# Chlamydomonas reinhardtii CHLRE_06g270050v5 (1 of 546) 2.7.11.1 - Non-specific serine/threonine protein kinase / Threonine-specific protein kinase

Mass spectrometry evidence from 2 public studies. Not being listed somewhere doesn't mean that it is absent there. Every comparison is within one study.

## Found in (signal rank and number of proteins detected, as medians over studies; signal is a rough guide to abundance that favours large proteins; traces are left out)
• cultured cells [rank 6900 of 11000 (1 study)]

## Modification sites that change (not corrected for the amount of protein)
• S687 phosphorylation (CHLRE_06g270050v5): high light for 24 h vs normal light — Chlamydomonas reinhardtii cells grown photoautotrophically in TP medium (strains CC-124, CC-125 and CC-4375 IFT46::YFP) — 3.3× lower (n=12)
• S694 phosphorylation (CHLRE_06g270050v5): high light for 24 h vs normal light — Chlamydomonas reinhardtii cells grown photoautotrophically in TP medium (strains CC-124, CC-125 and CC-4375 IFT46::YFP) — 2.6× lower (n=12)